## Haloacid dehalogenase-like hydrolase, putative (Tc00.1047053506931.10) in Trypanosoma cruzi

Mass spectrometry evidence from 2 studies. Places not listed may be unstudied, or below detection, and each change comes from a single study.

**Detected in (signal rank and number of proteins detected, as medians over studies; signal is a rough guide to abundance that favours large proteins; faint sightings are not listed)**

- epimastigotes | no. 240 of 7500 (1 study)
- trypomastigotes | no. 480 of 3400 (1 study)
- cultured cells | no. 680 of 1900 (1 study)
- cultured cells | no. 1000 of 1900 (1 study)
- amastigotes | no. 2500 of 4700 (1 study)

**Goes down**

- amastigote vs epimastigote stage, in Trypanosoma cruzi CL Brener parasites: 19-fold (n=8)